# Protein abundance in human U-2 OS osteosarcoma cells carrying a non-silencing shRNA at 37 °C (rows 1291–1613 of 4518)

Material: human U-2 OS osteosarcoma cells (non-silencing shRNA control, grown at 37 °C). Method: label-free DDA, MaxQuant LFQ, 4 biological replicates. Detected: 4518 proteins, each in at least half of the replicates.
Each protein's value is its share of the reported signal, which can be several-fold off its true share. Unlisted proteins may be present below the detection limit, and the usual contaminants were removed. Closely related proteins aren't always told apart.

| gene | protein | abundance (ppm) |
| --- | --- | --- |
| G3BP2 | Ras GTPase-activating protein-binding protein 2 | 100 |
| SRP54 | Signal recognition particle subunit SRP54 | 100 |
| ZFR | Zinc finger RNA-binding protein | 100 |
| CCAR1 | Cell division cycle and apoptosis regulator protein 1 | 100 |
| DAP3 | Small ribosomal subunit protein mS29 | 100 |
| UQCR10 | Cytochrome b-c1 complex subunit 9 | 100 |
| ADD1 | Alpha-adducin | 100 |
| AP3D1 | AP-3 complex subunit delta-1 | 100 |
| FDPS | Farnesyl pyrophosphate synthase | 100 |
| CPSF7 | Cleavage and polyadenylation specificity factor subunit 7 | 100 |
| ALDH6A1 | Methylmalonate-semialdehyde/malonate-semialdehyde dehydrogenase [acylating], mitochondrial | 100 |
| ATP5F1D | ATP synthase F(1) complex subunit delta, mitochondrial | 100 |
| TSPYL5 | Testis-specific Y-encoded-like protein 5 | 100 |
| NUP62 | Nuclear pore glycoprotein p62 | 100 |
| NTM | Neurotrimin | 99 |
| TIAL1 | Nucleolysin TIAR | 99 |
| SAP18 | Histone deacetylase complex subunit SAP18 | 99 |
| UBTF | Nucleolar transcription factor 1 | 99 |
| SEC11A | Signal peptidase complex catalytic subunit SEC11A | 99 |
| NDUFS2 | NADH dehydrogenase [ubiquinone] iron-sulfur protein 2, mitochondrial | 99 |
| SRP14 | Signal recognition particle 14 kDa protein | 99 |
| XRN2 | 5'-3' exoribonuclease 2 | 99 |
| EFHD2 | EF-hand domain-containing protein D2 | 99 |
| TOMM34 | Mitochondrial import receptor subunit TOM34 | 99 |
| TXNL1 | Thioredoxin-like protein 1 | 99 |
| AASDHPPT | L-aminoadipate-semialdehyde dehydrogenase-phosphopantetheinyl transferase | 99 |
| GSR | Glutathione reductase, mitochondrial | 98 |
| PRRC2C | Protein PRRC2C | 98 |
| EDC4 | Enhancer of mRNA-decapping protein 4 | 98 |
| UBLCP1 | Ubiquitin-like domain-containing CTD phosphatase 1 | 98 |
| TMEM214 | Transmembrane protein 214 | 98 |
| UFD1 | Ubiquitin recognition factor in ER-associated degradation protein 1 | 98 |
| PPP2R5D | Serine/threonine-protein phosphatase 2A 56 kDa regulatory subunit delta isoform | 98 |
| TXNDC12 | Thioredoxin domain-containing protein 12 | 97 |
| ROCK2 | Rho-associated protein kinase 2 | 97 |
| TCEA1 | Transcription elongation factor A protein 1 | 97 |
| SMCHD1 | Structural maintenance of chromosomes flexible hinge domain-containing protein 1 | 97 |
| RFK | Riboflavin kinase | 97 |
| NCAPH | Condensin complex subunit 2 | 97 |
| WDR3 | WD repeat-containing protein 3 | 97 |
| ATP6V1E1 | V-type proton ATPase subunit E 1 | 97 |
| TOMM40 | Mitochondrial import receptor subunit TOM40 homolog | 97 |
| ATP6V1C1 | V-type proton ATPase subunit C 1 | 97 |
| SNRPC | U1 small nuclear ribonucleoprotein C | 97 |
| LRRC47 | Leucine-rich repeat-containing protein 47 | 97 |
| TPP2 | Tripeptidyl-peptidase 2 | 97 |
| TAGLN | Transgelin | 97 |
| UTP20 | Small subunit processome component 20 homolog | 97 |
| PPP6R3 | Serine/threonine-protein phosphatase 6 regulatory subunit 3 | 97 |
| MCTS1 | Malignant T-cell-amplified sequence 1 | 96 |
| HDGFL2 | Hepatoma-derived growth factor-related protein 2 | 96 |
| ERGIC1 | Endoplasmic reticulum-Golgi intermediate compartment protein 1 | 96 |
| ABHD10 | Palmitoyl-protein thioesterase ABHD10, mitochondrial | 96 |
| LAMB1 | Laminin subunit beta-1 | 96 |
| USP9X | Ubiquitin carboxyl-terminal hydrolase 9X | 96 |
| ILK | Scaffold protein ILK | 96 |
| RPRD1B | Regulation of nuclear pre-mRNA domain-containing protein 1B | 96 |
| PBXIP1 | Pre-B-cell leukemia transcription factor-interacting protein 1 | 96 |
| AHCYL1 | S-adenosylhomocysteine hydrolase-like protein 1 | 96 |
| TBCD | Tubulin-specific chaperone D | 95 |
| PFKP | ATP-dependent 6-phosphofructokinase, platelet type | 95 |
| PNN | Pinin | 95 |
| YTHDF3 | YTH domain-containing family protein 3 | 95 |
| DOCK7 | Dedicator of cytokinesis protein 7 | 94 |
| FRYL | Protein furry homolog-like | 94 |
| PMPCA | Mitochondrial-processing peptidase subunit alpha | 94 |
| AK4 | Adenylate kinase 4, mitochondrial | 94 |
| DRG1 | Developmentally-regulated GTP-binding protein 1 | 94 |
| CYCS | Cytochrome c | 94 |
| HEBP1 | Heme-binding protein 1 | 94 |
| TMX3 | Protein disulfide-isomerase TMX3 | 94 |
| MRTO4 | mRNA turnover protein 4 homolog | 94 |
| NPC2 | NPC intracellular cholesterol transporter 2 | 93 |
| ENAH | Protein enabled homolog | 93 |
| SLC25A1 | Tricarboxylate transport protein, mitochondrial | 93 |
| PPIL1 | Peptidyl-prolyl cis-trans isomerase-like 1 | 93 |
| LHPP | Phospholysine phosphohistidine inorganic pyrophosphate phosphatase | 93 |
| GPS1 | COP9 signalosome complex subunit 1 | 93 |
| CLTB | Clathrin light chain B | 93 |
| GRB2 | Growth factor receptor-bound protein 2 | 93 |
| BMS1 | Ribosome biogenesis protein BMS1 homolog | 93 |
| PRPF31 | U4/U6 small nuclear ribonucleoprotein Prp31 | 93 |
| PSPC1 | Paraspeckle component 1 | 93 |
| ADK | Adenosine kinase | 93 |
| NUP160 | Nuclear pore complex protein Nup160 | 93 |
| DNM2 | Dynamin-2 | 92 |
| ATXN2L | Ataxin-2-like protein | 92 |
| CAST | Calpastatin | 92 |
| NDUFA5 | NADH dehydrogenase [ubiquinone] 1 alpha subcomplex subunit 5 | 92 |
| TBL3 | Transducin beta-like protein 3 | 92 |
| CNPY3 | Protein canopy homolog 3 | 92 |
| DNAJC10 | DnaJ homolog subfamily C member 10 | 92 |
| ENO2 | Gamma-enolase | 92 |
| MBOAT7 | Membrane-bound acylglycerophosphatidylinositol O-acyltransferase MBOAT7 | 92 |
| PSAT1 | Phosphoserine aminotransferase | 92 |
| SRPRB | Signal recognition particle receptor subunit beta | 92 |
| FAM114A1 | Protein NOXP20 | 91 |
| TUBG1/TUBG2 | Tubulin gamma-1 chain | 91 |
| NT5DC1 | 5'-nucleotidase domain-containing protein 1 | 91 |
| TMOD3 | Tropomodulin-3 | 91 |
| RFC2 | Replication factor C subunit 2 | 91 |
| FUBP3 | Far upstream element-binding protein 3 | 91 |
| RNMT | mRNA cap guanine-N(7) methyltransferase | 91 |
| RALA | Ras-related protein Ral-A | 91 |
| GNPDA1 | Glucosamine-6-phosphate deaminase 1 | 91 |
| CISD1 | CDGSH iron-sulfur domain-containing protein 1 | 91 |
| AIFM2 | Ferroptosis suppressor protein 1 | 91 |
| PLBD2 | Putative phospholipase B-like 2 | 91 |
| AGL | Glycogen debranching enzyme | 91 |
| PPAT | Amidophosphoribosyltransferase | 91 |
| NUP133 | Nuclear pore complex protein Nup133 | 91 |
| POLR2H | DNA-directed RNA polymerases I, II, and III subunit RPABC3 | 91 |
| WDR43 | WD repeat-containing protein 43 | 90 |
| CIRBP | Cold-inducible RNA-binding protein | 90 |
| TNKS1BP1 | 182 kDa tankyrase-1-binding protein | 90 |
| SNW1 | SNW domain-containing protein 1 | 90 |
| PDCD5 | Programmed cell death protein 5 | 90 |
| DTYMK | Thymidylate kinase | 90 |
| SPCS2 | Signal peptidase complex subunit 2 | 90 |
| STT3B | Dolichyl-diphosphooligosaccharide--protein glycosyltransferase subunit STT3B | 90 |
| HOOK3 | Protein Hook homolog 3 | 89 |
| BAG6 | Large proline-rich protein BAG6 | 89 |
| ZC3HAV1 | Zinc finger CCCH-type antiviral protein 1 | 89 |
| GTF2I | General transcription factor II-I | 89 |
| GALK1 | Galactokinase | 89 |
| GSTK1 | Glutathione S-transferase kappa 1 | 89 |
| SH3PXD2B | SH3 and PX domain-containing protein 2B | 89 |
| PICALM | Phosphatidylinositol-binding clathrin assembly protein | 89 |
| TSPO | Translocator protein | 89 |
| NUDCD1 | NudC domain-containing protein 1 | 89 |
| SEC13 | Protein SEC13 homolog | 89 |
| SDF2L1 | Stromal cell-derived factor 2-like protein 1 | 89 |
| PSMD4 | 26S proteasome non-ATPase regulatory subunit 4 | 89 |
| GALE | UDP-glucose 4-epimerase | 89 |
| POLR1C | DNA-directed RNA polymerases I and III subunit RPAC1 | 89 |
| MRPS22 | Small ribosomal subunit protein mS22 | 88 |
| PRPF3 | U4/U6 small nuclear ribonucleoprotein Prp3 | 88 |
| NCLN | BOS complex subunit NCLN | 88 |
| SMU1 | WD40 repeat-containing protein SMU1 | 88 |
| CAV1 | Caveolin-1 | 88 |
| BCCIP | BRCA2 and CDKN1A-interacting protein | 88 |
| PLCG1 | 1-phosphatidylinositol 4,5-bisphosphate phosphodiesterase gamma-1 | 87 |
| MYG1 | MYG1 exonuclease | 87 |
| EIF5 | Eukaryotic translation initiation factor 5 | 87 |
| THNSL1 | Threonine synthase-like 1 | 87 |
| NUP107 | Nuclear pore complex protein Nup107 | 87 |
| RRM1 | Ribonucleoside-diphosphate reductase large subunit | 87 |
| RPP30 | Ribonuclease P protein subunit p30 | 87 |
| PPIF | Peptidyl-prolyl cis-trans isomerase F, mitochondrial | 87 |
| MARCKSL1 | MARCKS-related protein | 87 |
| IDE | Insulin-degrading enzyme | 86 |
| CIAPIN1 | Anamorsin | 86 |
| STXBP2 | Syntaxin-binding protein 2 | 86 |
| JPT2 | Jupiter microtubule associated homolog 2 | 86 |
| TMEM33 | Transmembrane protein 33 | 86 |
| NCBP1 | Nuclear cap-binding protein subunit 1 | 85 |
| MAP1A | Microtubule-associated protein 1A | 85 |
| COPS5 | COP9 signalosome complex subunit 5 | 85 |
| NUP98 | Nuclear pore complex protein Nup98-Nup96 | 85 |
| DLG1 | Disks large homolog 1 | 85 |
| PPP5C | Serine/threonine-protein phosphatase 5 | 84 |
| SART1 | U4/U6.U5 tri-snRNP-associated protein 1 | 84 |
| CMTR1 | Cap-specific mRNA (nucleoside-2'-O-)-methyltransferase 1 | 84 |
| VASP | Vasodilator-stimulated phosphoprotein | 84 |
| CBR1 | Carbonyl reductase [NADPH] 1 | 84 |
| ATXN10 | Ataxin-10 | 84 |
| GALNT2 | Polypeptide N-acetylgalactosaminyltransferase 2 | 84 |
| GNA13 | Guanine nucleotide-binding protein subunit alpha-13 | 84 |
| NDUFV1 | NADH dehydrogenase [ubiquinone] flavoprotein 1, mitochondrial | 83 |
| GNL1 | Guanine nucleotide-binding protein-like 1 | 83 |
| GNAI3 | Guanine nucleotide-binding protein G(i) subunit alpha-3 | 83 |
| CHMP1A | Charged multivesicular body protein 1a | 83 |
| FAM98B | Protein FAM98B | 83 |
| NRAS | GTPase NRas | 83 |
| EIF3J | Eukaryotic translation initiation factor 3 subunit J | 83 |
| MAPK14 | Mitogen-activated protein kinase 14 | 83 |
| FKBP9 | Peptidyl-prolyl cis-trans isomerase FKBP9 | 83 |
| CFL2 | Cofilin-2 | 83 |
| SLC16A1 | Monocarboxylate transporter 1 | 83 |
| UQCRQ | Cytochrome b-c1 complex subunit 8 | 83 |
| RNPEP | Aminopeptidase B | 82 |
| SEC23B | Protein transport protein Sec23B | 82 |
| SKIC8 | Superkiller complex protein 8 | 82 |
| POFUT1 | GDP-fucose protein O-fucosyltransferase 1 | 82 |
| NAPA | Alpha-soluble NSF attachment protein | 82 |
| RRM2 | Ribonucleoside-diphosphate reductase subunit M2 | 82 |
| RELA | Transcription factor p65 | 82 |
| DYNC1LI2 | Cytoplasmic dynein 1 light intermediate chain 2 | 82 |
| SRSF10 | Serine/arginine-rich splicing factor 10 | 82 |
| CADM1 | Cell adhesion molecule 1 | 82 |
| PTGES2 | Prostaglandin E synthase 2 | 82 |
| LSM8 | U6 snRNA-associated Sm-like protein LSm8 | 82 |
| HS1BP3 | HCLS1-binding protein 3 | 82 |
| C4B/C4A | Complement C4-B | 82 |
| MRPS27 | Small ribosomal subunit protein mS27 | 82 |
| CCDC124 | Coiled-coil domain-containing protein 124 | 81 |
| ZW10 | Centromere/kinetochore protein zw10 homolog | 81 |
| TYMS | Thymidylate synthase | 81 |
| DIAPH2 | Protein diaphanous homolog 2 | 81 |
| ADNP | Activity-dependent neuroprotector homeobox protein | 81 |
| ENSA | Alpha-endosulfine | 81 |
| MRPS31 | Small ribosomal subunit protein mS31 | 81 |
| PUM3 | Pumilio homolog 3 | 81 |
| FAH | Fumarylacetoacetase | 81 |
| U2SURP | U2 snRNP-associated SURP motif-containing protein | 80 |
| RBM4/RBM4B | RNA-binding protein 4 | 80 |
| SUPT5H | Transcription elongation factor SPT5 | 80 |
| SLC25A6 | ADP/ATP translocase 3 | 80 |
| RAB13 | Ras-related protein Rab-13 | 80 |
| PSME4 | Proteasome activator complex subunit 4 | 80 |
| SUPT6H | Transcription elongation factor SPT6 | 79 |
| TJP2 | Tight junction protein 2 | 79 |
| VTA1 | Vacuolar protein sorting-associated protein VTA1 homolog | 79 |
| NLN | Neurolysin, mitochondrial | 79 |
| LACTB2 | Endoribonuclease LACTB2 | 79 |
| RPL7L1 | Ribosomal protein uL30-like | 79 |
| ATP6AP1 | V-type proton ATPase subunit S1 | 78 |
| HBS1L | HBS1-like protein | 78 |
| PRRC1 | Protein PRRC1 | 78 |
| OGFR | Opioid growth factor receptor | 78 |
| EIF2B2 | Translation initiation factor eIF2B subunit beta | 78 |
| SBDS | Ribosome maturation protein SBDS | 78 |
| UBA5 | Ubiquitin-like modifier-activating enzyme 5 | 78 |
| OGA | Protein O-GlcNAcase | 78 |
| ACIN1 | Apoptotic chromatin condensation inducer in the nucleus | 78 |
| REEP5 | Receptor expression-enhancing protein 5 | 78 |
| SNAP23 | Synaptosomal-associated protein 23 | 78 |
| HNRNPH2 | Heterogeneous nuclear ribonucleoprotein H2 | 78 |
| GRPEL1 | GrpE protein homolog 1, mitochondrial | 77 |
| RFC1 | Replication factor C subunit 1 | 77 |
| DYNC1I2 | Cytoplasmic dynein 1 intermediate chain 2 | 77 |
| ACAT2 | Acetyl-CoA acetyltransferase, cytosolic | 77 |
| OCIAD1 | OCIA domain-containing protein 1 | 77 |
| ITPA | Inosine triphosphate pyrophosphatase | 77 |
| USP14 | Ubiquitin carboxyl-terminal hydrolase 14 | 77 |
| CLUH | Clustered mitochondria protein homolog | 77 |
| NOP14 | Nucleolar protein 14 | 77 |
| UQCRB | Cytochrome b-c1 complex subunit 7 | 77 |
| SRPRA | Signal recognition particle receptor subunit alpha | 77 |
| TBL1XR1 | F-box-like/WD repeat-containing protein TBL1XR1 | 76 |
| PACSIN2 | Protein kinase C and casein kinase substrate in neurons protein 2 | 76 |
| CD44 | CD44 antigen | 76 |
| RPA2 | Replication protein A 32 kDa subunit | 76 |
| FOXK1 | Forkhead box protein K1 | 76 |
| KPNA4 | Importin subunit alpha-3 | 76 |
| CUL4A | Cullin-4A | 76 |
| SLK | STE20-like serine/threonine-protein kinase | 76 |
| SDHB | Succinate dehydrogenase [ubiquinone] iron-sulfur subunit, mitochondrial | 76 |
| WDR77 | Methylosome protein WDR77 | 76 |
| MTX2 | Metaxin-2 | 75 |
| NDUFB10 | NADH dehydrogenase [ubiquinone] 1 beta subcomplex subunit 10 | 75 |
| BAX | Apoptosis regulator BAX | 75 |
| PPFIBP1 | Liprin-beta-1 | 75 |
| NIFK | MKI67 FHA domain-interacting nucleolar phosphoprotein | 75 |
| DAP | Death-associated protein 1 | 75 |
| MMP14 | Matrix metalloproteinase-14 | 75 |
| NUMB | Protein numb homolog | 75 |
| HSDL2 | Hydroxysteroid dehydrogenase-like protein 2 | 75 |
| CLU | Clusterin | 75 |
| XPO7 | Exportin-7 | 75 |
| SNRPB2 | U2 small nuclear ribonucleoprotein B'' | 75 |
| ERLEC1 | Endoplasmic reticulum lectin 1 | 75 |
| RPS10 | Small ribosomal subunit protein eS10 | 75 |
| LIMA1 | LIM domain and actin-binding protein 1 | 75 |
| SUN2 | SUN domain-containing protein 2 | 75 |
| UBA3 | NEDD8-activating enzyme E1 catalytic subunit | 75 |
| SEPTIN8 | Septin-8 | 75 |
| CTH | Cystathionine gamma-lyase | 75 |
| DNPH1 | 5-hydroxymethyl-dUMP N-hydrolase | 74 |
| SMC5 | Structural maintenance of chromosomes protein 5 | 74 |
| AFG3L2 | Mitochondrial inner membrane m-AAA protease component AFG3L2 | 74 |
| PPCS | Phosphopantothenate--cysteine ligase | 74 |
| BYSL | Bystin | 74 |
| PWP2 | Periodic tryptophan protein 2 homolog | 74 |
| PHPT1 | 14 kDa phosphohistidine phosphatase | 74 |
| SF3B4 | Splicing factor 3B subunit 4 | 74 |
| PTCD3 | Small ribosomal subunit protein mS39 | 74 |
| ELAC2 | Zinc phosphodiesterase ELAC protein 2 | 74 |
| NOL11 | Nucleolar protein 11 | 74 |
| DNAJC13 | DnaJ homolog subfamily C member 13 | 74 |
| ARPC5 | Actin-related protein 2/3 complex subunit 5 | 73 |
| NUP54 | Nucleoporin p54 | 73 |
| RNF213 | E3 ubiquitin-protein ligase RNF213 | 73 |
| SNX9 | Sorting nexin-9 | 73 |
| ACOT7 | Cytosolic acyl coenzyme A thioester hydrolase | 73 |
| AGK | Acylglycerol kinase, mitochondrial | 73 |
| PAIP1 | Polyadenylate-binding protein-interacting protein 1 | 73 |
| SNRPF | Small nuclear ribonucleoprotein F | 73 |
| SPARC | SPARC | 73 |
| CORO7 | Coronin-7 | 73 |
| HMGB3 | High mobility group protein B3 | 73 |
| NF2 | Merlin | 73 |
| CSTF3 | Cleavage stimulation factor subunit 3 | 72 |
| DIS3 | Exosome complex exonuclease RRP44 | 72 |
| SEPHS1 | Selenide, water dikinase 1 | 72 |
| CAMK2D | Calcium/calmodulin-dependent protein kinase type II subunit delta | 72 |
| MOB1B | MOB kinase activator 1B | 72 |
| THY1 | Thy-1 membrane glycoprotein | 72 |
| SNX8 | Sorting nexin-8 | 72 |
| FLII | Protein flightless-1 homolog | 72 |
| NQO1 | NAD(P)H dehydrogenase [quinone] 1 | 72 |
| CHCHD3 | MICOS complex subunit MIC19 | 72 |
| GATD3 | Glutamine amidotransferase-like class 1 domain-containing protein 3, mitochondrial | 72 |
| AARS2 | Alanine--tRNA ligase, mitochondrial | 72 |
| POP1 | Ribonucleases P/MRP protein subunit POP1 | 71 |
| SMPDL3B | Acid sphingomyelinase-like phosphodiesterase 3b | 71 |
| GPX8 | Probable glutathione peroxidase 8 | 71 |
| CTSL | Procathepsin L | 71 |
| ATP5PF | ATP synthase peripheral stalk subunit F6, mitochondrial | 71 |
| ATP6V1H | V-type proton ATPase subunit H | 71 |
| PABPN1/BCL2L2 | Polyadenylate-binding protein 2 | 71 |
| PLRG1 | Pleiotropic regulator 1 | 71 |
| PPM1F | Protein phosphatase 1F | 71 |
| SNX12 | Sorting nexin-12 | 71 |
| DYSF | Dysferlin | 71 |
| FAM120A | Constitutive coactivator of PPAR-gamma-like protein 1 | 71 |
| YARS2 | Tyrosine--tRNA ligase, mitochondrial | 70 |
| MPHOSPH10 | U3 small nucleolar ribonucleoprotein protein MPP10 | 70 |
| PSMB9 | Proteasome subunit beta type-9 | 70 |
| MRPL37 | Large ribosomal subunit protein mL37 | 70 |
| CD63 | CD63 antigen | 70 |
| NUDCD3 | NudC domain-containing protein 3 | 70 |
| TPX2 | Targeting protein for Xklp2 | 70 |